srfbp1, Serum response factor-binding protein 1, Danio rerio [Q6DI30]

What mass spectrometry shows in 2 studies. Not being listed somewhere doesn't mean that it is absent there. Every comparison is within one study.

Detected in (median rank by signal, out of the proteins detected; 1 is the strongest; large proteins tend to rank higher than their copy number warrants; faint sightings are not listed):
  liver | #870 of 5200 (1 study)
  PAC2 cells | #1400 of 6400 (1 study)

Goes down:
  zebrafish PAC2 embryonic cell line cultured cells; day 28 (late stationary phase) vs day 4 (early exponential phase): 1.9-fold (n=3)
  zebrafish PAC2 embryonic cell line cultured cells; day 18 (early stationary phase) vs day 7 (mid-exponential phase): 1.9-fold (n=3)